**EH domain containing 3 (EHD3), Macaca fascicularis**

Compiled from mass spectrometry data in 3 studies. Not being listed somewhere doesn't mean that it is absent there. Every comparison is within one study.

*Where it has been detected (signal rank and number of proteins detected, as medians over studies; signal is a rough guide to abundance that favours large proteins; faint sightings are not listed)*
cerebral cortex; no. 390 of 5300 (1 study)
spinal cord; no. 400 of 5200 (1 study)
liver; no. 960 of 4300 (1 study)

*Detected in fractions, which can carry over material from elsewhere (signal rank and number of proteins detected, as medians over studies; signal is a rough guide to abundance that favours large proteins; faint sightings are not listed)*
cerebral cortex, synaptosomes; no. 1100 of 7900 (1 study)